**PTCD3 (Small ribosomal subunit protein mS39) in Macaca fascicularis**

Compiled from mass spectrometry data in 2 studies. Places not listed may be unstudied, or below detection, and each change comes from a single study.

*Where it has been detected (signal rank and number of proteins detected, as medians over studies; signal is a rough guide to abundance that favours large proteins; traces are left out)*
  liver; rank 1900 of 4300 (1 study)
  cerebral cortex; rank 2200 of 5300 (1 study)
  spinal cord; rank 3100 of 5200 (1 study)